**Pseudomonas putida dsbE (Thiol:disulfide interchange protein DsbE) [Q88EY1]**

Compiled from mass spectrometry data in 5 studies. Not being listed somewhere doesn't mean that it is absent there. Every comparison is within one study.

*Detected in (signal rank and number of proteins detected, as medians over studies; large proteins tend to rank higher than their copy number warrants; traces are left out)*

• cultured cells: no. 1200 of 2000 (5 studies, 880 to 1300)

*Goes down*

• Pseudomonas putida KT2440 strain HGL0496 cultured in M9 glucose medium; isoprenol vs no isoprenol: 5x (n=3)
• Pseudomonas putida KT2440 strain HGL0500 cultured in M9 glucose medium; isoprenol vs no isoprenol: 26x (n=3)
• Pseudomonas putida KT2440 strain HGL0638 cultured in M9 glucose medium; isoprenol vs no isoprenol: 15x (n=3)
• Pseudomonas putida KT2440 engineered strain 2595; 24 h vs 8 h in tubes: 2.2x (n=3)